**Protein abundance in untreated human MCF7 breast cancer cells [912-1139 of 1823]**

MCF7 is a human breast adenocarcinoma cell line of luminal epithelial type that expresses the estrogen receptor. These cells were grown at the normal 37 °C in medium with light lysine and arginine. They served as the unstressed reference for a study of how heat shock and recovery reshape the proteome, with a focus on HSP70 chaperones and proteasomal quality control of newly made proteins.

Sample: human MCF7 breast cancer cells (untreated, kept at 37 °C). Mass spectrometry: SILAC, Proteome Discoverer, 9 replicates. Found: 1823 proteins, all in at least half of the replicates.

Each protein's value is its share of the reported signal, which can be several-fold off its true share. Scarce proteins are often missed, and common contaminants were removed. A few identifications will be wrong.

| gene | name | abundance (ppm) | seen in |
| --- | --- | --- | --- |
| EMC1 | ER membrane protein complex subunit 1 | 69 | 9/9 |
| DKC1 | H/ACA ribonucleoprotein complex subunit DKC1 | 69 | 7/9 |
| TTLL12 | Tubulin--tyrosine ligase-like protein 12 | 69 | 7/9 |
| ZMPSTE24 | CAAX prenyl protease 1 homolog | 69 | 7/9 |
| NOP58 | Nucleolar protein 58 | 68 | 9/9 |
| RPS26 | Small ribosomal subunit protein eS26 | 68 | 8/9 |
| FXR1 | RNA-binding protein FXR1 | 68 | 9/9 |
| PSMD3 | 26S proteasome non-ATPase regulatory subunit 3 | 67 | 9/9 |
| PTCD3 | Small ribosomal subunit protein mS39 | 67 | 9/9 |
| MTPN | Myotrophin | 67 | 9/9 |
| PPIC | Peptidyl-prolyl cis-trans isomerase C | 67 | 8/9 |
| SEC22B | Vesicle-trafficking protein SEC22b | 66 | 9/9 |
| PFAS | Phosphoribosylformylglycinamidine synthase | 66 | 9/9 |
| TFG | Protein TFG | 65 | 8/9 |
| SMC1A | Structural maintenance of chromosomes protein 1A | 65 | 9/9 |
| POLR1C | DNA-directed RNA polymerases I and III subunit RPAC1 | 65 | 8/9 |
| ENOPH1 | Enolase-phosphatase E1 | 65 | 8/9 |
| PABPN1 | Polyadenylate-binding protein 2 | 65 | 9/9 |
| CAT | Catalase | 64 | 9/9 |
| HMOX2 | Heme oxygenase 2 | 64 | 9/9 |
| PSMD12 | 26S proteasome non-ATPase regulatory subunit 12 | 64 | 9/9 |
| MAT2B | Methionine adenosyltransferase 2 subunit beta | 64 | 9/9 |
| LGALS1 | Galectin-1 | 64 | 8/9 |
| SQSTM1 | Sequestosome-1 | 64 | 9/9 |
| TNPO1 | Transportin-1 | 64 | 8/9 |
| TIAL1 | Nucleolysin TIAR | 64 | 8/9 |
| RNPEP | Aminopeptidase B | 64 | 9/9 |
| PRPS1 | Ribose-phosphate pyrophosphokinase 1 | 63 | 9/9 |
| TFAM | Transcription factor A, mitochondrial | 63 | 8/9 |
| TIMM13 | Mitochondrial import inner membrane translocase subunit Tim13 | 63 | 9/9 |
| PTPA | Serine/threonine-protein phosphatase 2A activator | 63 | 9/9 |
| RAB21 | Ras-related protein Rab-21 | 63 | 9/9 |
| CYFIP1 | Cytoplasmic FMR1-interacting protein 1 | 63 | 9/9 |
| RCN1 | Reticulocalbin-1 | 63 | 9/9 |
| TCOF1 | Treacle protein | 63 | 9/9 |
| LUC7L2 | Putative RNA-binding protein Luc7-like 2 | 62 | 9/9 |
| BAG3 | BAG family molecular chaperone regulator 3 | 62 | 9/9 |
| FAM162A | Protein FAM162A | 62 | 8/9 |
| ATP2B1 | Plasma membrane calcium-transporting ATPase 1 | 62 | 9/9 |
| SF3A3 | Splicing factor 3A subunit 3 | 62 | 9/9 |
| SCAMP1 | Secretory carrier-associated membrane protein 1 | 61 | 7/9 |
| HINT2 | Adenosine 5'-monophosphoramidase HINT2 | 61 | 7/9 |
| SEC23A | Protein transport protein Sec23A | 61 | 9/9 |
| PCYOX1 | Prenylcysteine oxidase 1 | 61 | 8/9 |
| ELOC | Elongin-C | 61 | 8/9 |
| FDFT1 | Squalene synthase | 61 | 9/9 |
| LAMTOR5 | Ragulator complex protein LAMTOR5 | 60 | 8/9 |
| BOLA2 | BolA-like protein 2 | 60 | 9/9 |
| CD276 | CD276 antigen | 60 | 9/9 |
| HSDL2 | Hydroxysteroid dehydrogenase-like protein 2 | 60 | 8/9 |
| NAA50 | N-alpha-acetyltransferase 50 | 60 | 9/9 |
| ALDH1B1 | Aldehyde dehydrogenase X, mitochondrial | 60 | 9/9 |
| NIPSNAP3A | Protein NipSnap homolog 3A | 60 | 9/9 |
| POLDIP2 | Polymerase delta-interacting protein 2 | 59 | 9/9 |
| EIF2A | Eukaryotic translation initiation factor 2A | 59 | 9/9 |
| DDX42 | ATP-dependent RNA helicase DDX42 | 59 | 9/9 |
| CSNK2B | Casein kinase II subunit beta | 59 | 9/9 |
| RRM2 | Ribonucleoside-diphosphate reductase subunit M2 | 59 | 9/9 |
| PPP2R2A | Serine/threonine-protein phosphatase 2A 55 kDa regulatory subunit B alpha isoform | 59 | 9/9 |
| TOP2A | DNA topoisomerase 2-alpha | 59 | 9/9 |
| PSMD6 | 26S proteasome non-ATPase regulatory subunit 6 | 59 | 9/9 |
| L2HGDH | L-2-hydroxyglutarate dehydrogenase, mitochondrial | 59 | 9/9 |
| RAVER1 | Ribonucleoprotein PTB-binding 1 | 59 | 9/9 |
| HMBS | Porphobilinogen deaminase | 59 | 8/9 |
| PGLS | 6-phosphogluconolactonase | 58 | 9/9 |
| HCFC1 | Host cell factor 1 | 58 | 9/9 |
| MMAB | Corrinoid adenosyltransferase MMAB | 58 | 9/9 |
| LIG1 | DNA ligase 1 | 58 | 9/9 |
| MRPL39 | Large ribosomal subunit protein mL39 | 58 | 9/9 |
| SKP1 | S-phase kinase-associated protein 1 | 58 | 9/9 |
| BCAP31 | B-cell receptor-associated protein 31 | 58 | 9/9 |
| ATP1B1 | Sodium/potassium-transporting ATPase subunit beta-1 | 58 | 9/9 |
| PC | Pyruvate carboxylase, mitochondrial | 58 | 9/9 |
| UCHL5 | Ubiquitin carboxyl-terminal hydrolase isozyme L5 | 58 | 9/9 |
| SLC7A1 | High affinity cationic amino acid transporter 1 | 57 | 9/9 |
| MT-CO1 | Cytochrome c oxidase subunit 1 | 57 | 6/9 |
| LSM3 | U6 snRNA-associated Sm-like protein LSm3 | 57 | 8/9 |
| NUCB1 | Nucleobindin-1 | 57 | 8/9 |
| RPS11 | Small ribosomal subunit protein uS17 | 57 | 7/9 |
| PAPSS1 | Bifunctional 3'-phosphoadenosine 5'-phosphosulfate synthase 1 | 56 | 9/9 |
| ARMT1 | Damage-control phosphatase ARMT1 | 56 | 7/9 |
| ITGA2 | Integrin alpha-2 | 56 | 8/9 |
| PNN | Pinin | 56 | 9/9 |
| ANXA11 | Annexin A11 | 56 | 9/9 |
| PRRC1 | Protein PRRC1 | 56 | 9/9 |
| YARS1 | Tyrosine--tRNA ligase, cytoplasmic | 56 | 8/9 |
| FUBP3 | Far upstream element-binding protein 3 | 55 | 9/9 |
| LAMTOR3 | Ragulator complex protein LAMTOR3 | 55 | 8/9 |
| API5 | Apoptosis inhibitor 5 | 55 | 9/9 |
| ARPC3 | Actin-related protein 2/3 complex subunit 3 | 55 | 7/9 |
| TKFC | Triokinase/FMN cyclase | 55 | 8/9 |
| CTBP2 | C-terminal-binding protein 2 | 55 | 8/9 |
| MRPS9 | Small ribosomal subunit protein uS9m | 55 | 9/9 |
| S100A13 | Protein S100-A13 | 55 | 9/9 |
| GNAI3 | Guanine nucleotide-binding protein G(i) subunit alpha-3 | 54 | 8/9 |
| INTS3 | Integrator complex subunit 3 | 54 | 9/9 |
| SNRPC | U1 small nuclear ribonucleoprotein C | 54 | 9/9 |
| BASP1 | Brain acid soluble protein 1 | 54 | 7/9 |
| CTBP1 | C-terminal-binding protein 1 | 54 | 9/9 |
| PAM16 | Mitochondrial import inner membrane translocase subunit TIM16 | 54 | 7/9 |
| ATP6V1B2 | V-type proton ATPase subunit B, brain isoform | 54 | 7/9 |
| CLU | Clusterin | 54 | 9/9 |
| STUB1 | E3 ubiquitin-protein ligase CHIP | 54 | 8/9 |
| EDC4 | Enhancer of mRNA-decapping protein 4 | 54 | 9/9 |
| SRPRB | Signal recognition particle receptor subunit beta | 54 | 9/9 |
| ARPC5 | Actin-related protein 2/3 complex subunit 5 | 54 | 9/9 |
| NDUFS8 | NADH dehydrogenase [ubiquinone] iron-sulfur protein 8, mitochondrial | 54 | 9/9 |
| HTATSF1 | 17S U2 SnRNP complex component HTATSF1 | 53 | 9/9 |
| NRBP1 | Nuclear receptor-binding protein | 53 | 9/9 |
| TCEA1 | Transcription elongation factor A protein 1 | 53 | 8/9 |
| SQLE | Squalene monooxygenase | 53 | 9/9 |
| AP2M1 | AP-2 complex subunit mu | 53 | 9/9 |
| LRRC47 | Leucine-rich repeat-containing protein 47 | 52 | 9/9 |
| PIR | Pirin | 52 | 7/9 |
| COX5B | Cytochrome c oxidase subunit 5B, mitochondrial | 52 | 8/9 |
| DDT | D-dopachrome decarboxylase | 52 | 7/9 |
| RTN4 | Reticulon-4 | 52 | 7/9 |
| HEBP1 | Heme-binding protein 1 | 52 | 9/9 |
| PDCD5 | Programmed cell death protein 5 | 51 | 9/9 |
| DPYSL2 | Dihydropyrimidinase-related protein 2 | 51 | 9/9 |
| CAPNS1 | Calpain small subunit 1 | 51 | 7/9 |
| ABCE1 | ATP-binding cassette sub-family E member 1 | 51 | 9/9 |
| FARSA | Phenylalanine--tRNA ligase alpha subunit | 51 | 9/9 |
| TXNL1 | Thioredoxin-like protein 1 | 51 | 9/9 |
| COPE | Coatomer subunit epsilon | 50 | 8/9 |
| RDH11 | Retinol dehydrogenase 11 | 50 | 7/9 |
| PFKL | ATP-dependent 6-phosphofructokinase, liver type | 50 | 8/9 |
| PSMD5 | 26S proteasome non-ATPase regulatory subunit 5 | 50 | 9/9 |
| S100A14 | Protein S100-A14 | 50 | 7/9 |
| NUP93 | Nuclear pore complex protein Nup93 | 50 | 7/9 |
| NAP1L4 | Nucleosome assembly protein 1-like 4 | 49 | 8/9 |
| SNRNP40 | U5 small nuclear ribonucleoprotein 40 kDa protein | 49 | 9/9 |
| QPRT | Nicotinate-nucleotide pyrophosphorylase [carboxylating] | 49 | 7/9 |
| NUCKS1 | Nuclear ubiquitous casein and cyclin-dependent kinase substrate 1 | 49 | 9/9 |
| SPPL2A | Signal peptide peptidase-like 2A | 49 | 6/9 |
| CTPS1 | CTP synthase 1 | 49 | 9/9 |
| ARF4 | ADP-ribosylation factor 4 | 49 | 9/9 |
| MYO1C | Unconventional myosin-Ic | 49 | 9/9 |
| CDC73 | Parafibromin | 48 | 7/9 |
| TMOD3 | Tropomodulin-3 | 48 | 8/9 |
| RAB5B | Ras-related protein Rab-5B | 48 | 8/9 |
| ILVBL | 2-hydroxyacyl-CoA lyase 2 | 48 | 8/9 |
| SCAMP3 | Secretory carrier-associated membrane protein 3 | 48 | 9/9 |
| SMARCC2 | SWI/SNF complex subunit SMARCC2 | 48 | 8/9 |
| PGP | Glycerol-3-phosphate phosphatase | 47 | 8/9 |
| CPT1A | Carnitine O-palmitoyltransferase 1, liver isoform | 47 | 9/9 |
| IPO9 | Importin-9 | 47 | 9/9 |
| HAT1 | Histone acetyltransferase type B catalytic subunit | 47 | 9/9 |
| COPZ1 | Coatomer subunit zeta-1 | 47 | 8/9 |
| UFM1 | Ubiquitin-fold modifier 1 | 47 | 8/9 |
| MTHFD1L | Monofunctional C1-tetrahydrofolate synthase, mitochondrial | 47 | 9/9 |
| CLPX | ATP-dependent clpX-like chaperone, mitochondrial | 47 | 9/9 |
| MAVS | Mitochondrial antiviral-signaling protein | 47 | 8/9 |
| EIF4E | Eukaryotic translation initiation factor 4E | 47 | 9/9 |
| CSTF2T | Cleavage stimulation factor subunit 2 tau variant | 47 | 7/9 |
| MSI2 | RNA-binding protein Musashi homolog 2 | 46 | 6/9 |
| FAM3C | Protein FAM3C | 46 | 8/9 |
| SLC44A2 | Choline transporter-like protein 2 | 46 | 8/9 |
| CLN3 | Battenin | 46 | 7/9 |
| CUTA | Protein CutA | 46 | 5/9 |
| THOC2 | THO complex subunit 2 | 46 | 8/9 |
| SCP2 | Sterol carrier protein 2 | 46 | 9/9 |
| MRPS27 | Small ribosomal subunit protein mS27 | 46 | 9/9 |
| G3BP2 | Ras GTPase-activating protein-binding protein 2 | 45 | 9/9 |
| PTRH2 | Peptidyl-tRNA hydrolase 2, mitochondrial | 45 | 8/9 |
| PSMD4 | 26S proteasome non-ATPase regulatory subunit 4 | 45 | 9/9 |
| MRPL11 | Large ribosomal subunit protein uL11m | 45 | 9/9 |
| ALDH9A1 | 4-trimethylaminobutyraldehyde dehydrogenase | 45 | 9/9 |
| HSPA4L | Heat shock 70 kDa protein 4L | 44 | 8/9 |
| AK1 | Adenylate kinase isoenzyme 1 | 44 | 7/9 |
| CPSF3 | Cleavage and polyadenylation specificity factor subunit 3 | 44 | 9/9 |
| MRPL1 | Large ribosomal subunit protein uL1m | 44 | 9/9 |
| DNM1L | Dynamin-1-like protein | 44 | 9/9 |
| CNPY2 | Protein canopy homolog 2 | 44 | 8/9 |
| ARFIP1 | Arfaptin-1 | 44 | 8/9 |
| APEH | Acylamino-acid-releasing enzyme | 44 | 9/9 |
| UQCRB | Cytochrome b-c1 complex subunit 7 | 44 | 8/9 |
| ACP1 | Low molecular weight phosphotyrosine protein phosphatase | 43 | 9/9 |
| USP8 | Ubiquitin carboxyl-terminal hydrolase 8 | 43 | 8/9 |
| SLC29A1 | Equilibrative nucleoside transporter 1 | 43 | 9/9 |
| SRSF11 | Serine/arginine-rich splicing factor 11 | 42 | 9/9 |
| USP10 | Ubiquitin carboxyl-terminal hydrolase 10 | 42 | 9/9 |
| HMGB2 | High mobility group protein B2 | 42 | 7/9 |
| SLC25A11 | Mitochondrial 2-oxoglutarate/malate carrier protein | 42 | 8/9 |
| MORF4L1 | Mortality factor 4-like protein 1 | 42 | 8/9 |
| BSG | Basigin | 42 | 9/9 |
| L1RE1 | LINE-1 retrotransposable element ORF1 protein | 42 | 9/9 |
| CPNE1 | Copine-1 | 41 | 7/9 |
| TM9SF3 | Transmembrane 9 superfamily member 3 | 41 | 8/9 |
| SART3 | Spliceosome associated factor 3, U4/U6 recycling protein | 41 | 8/9 |
| NHP2 | H/ACA ribonucleoprotein complex subunit 2 | 41 | 7/9 |
| NIT2 | Omega-amidase NIT2 | 41 | 8/9 |
| NPEPL1 | Probable aminopeptidase NPEPL1 | 41 | 8/9 |
| NUP210 | Nuclear pore membrane glycoprotein 210 | 41 | 9/9 |
| COPA | Coatomer subunit alpha | 40 | 9/9 |
| GNG12 | Guanine nucleotide-binding protein G(I)/G(S)/G(O) subunit gamma-12 | 40 | 8/9 |
| ASNS | Asparagine synthetase [glutamine-hydrolyzing] | 40 | 8/9 |
| GRPEL1 | GrpE protein homolog 1, mitochondrial | 40 | 7/9 |
| RRBP1 | Ribosome-binding protein 1 | 40 | 9/9 |
| TRMT112 | Multifunctional methyltransferase subunit TRM112-like protein | 40 | 8/9 |
| LYAR | Cell growth-regulating nucleolar protein | 40 | 6/9 |
| DHCR24 | Delta(24)-sterol reductase | 40 | 9/9 |
| PURA | Transcriptional activator protein Pur-alpha | 40 | 9/9 |
| SUCLG1 | Succinate--CoA ligase [ADP/GDP-forming] subunit alpha, mitochondrial | 39 | 9/9 |
| GCDH | Glutaryl-CoA dehydrogenase, mitochondrial | 39 | 9/9 |
| GLRX5 | Glutaredoxin-related protein 5, mitochondrial | 39 | 8/9 |
| PPME1 | Protein phosphatase methylesterase 1 | 39 | 8/9 |
| PSMB6 | Proteasome subunit beta type-6 | 39 | 8/9 |
| PLD3 | 5'-3' exonuclease PLD3 | 39 | 9/9 |
| DNAJC7 | DnaJ homolog subfamily C member 7 | 39 | 8/9 |
| THOC3 | THO complex subunit 3 | 39 | 7/9 |
| UFD1 | Ubiquitin recognition factor in ER-associated degradation protein 1 | 39 | 8/9 |
| GNG10 | Guanine nucleotide-binding protein G(I)/G(S)/G(O) subunit gamma-10 | 38 | 8/9 |
| SARNP | SAP domain-containing ribonucleoprotein | 38 | 8/9 |
| CISD2 | CDGSH iron-sulfur domain-containing protein 2 | 38 | 9/9 |
| DAG1 | Dystroglycan 1 | 38 | 8/9 |
| NDUFA8 | NADH dehydrogenase [ubiquinone] 1 alpha subcomplex subunit 8 | 38 | 9/9 |
| ABCF2 | ATP-binding cassette sub-family F member 2 | 38 | 9/9 |
| CHLSN | Protein cholesin | 38 | 9/9 |
| TSNAX | Translin-associated protein X | 38 | 7/9 |
| PRKAR1A | cAMP-dependent protein kinase type I-alpha regulatory subunit | 38 | 6/9 |
| SRSF9 | Serine/arginine-rich splicing factor 9 | 38 | 9/9 |
| CCAR1 | Cell division cycle and apoptosis regulator protein 1 | 38 | 9/9 |
| SLC38A2 | Sodium-coupled neutral amino acid symporter 2 | 38 | 8/9 |
| MRPL37 | Large ribosomal subunit protein mL37 | 38 | 9/9 |
| POLR2E | DNA-directed RNA polymerases I, II, and III subunit RPABC1 | 38 | 9/9 |
| SEC31A | Protein transport protein Sec31A | 38 | 9/9 |
| GGCT | Gamma-glutamylcyclotransferase | 37 | 9/9 |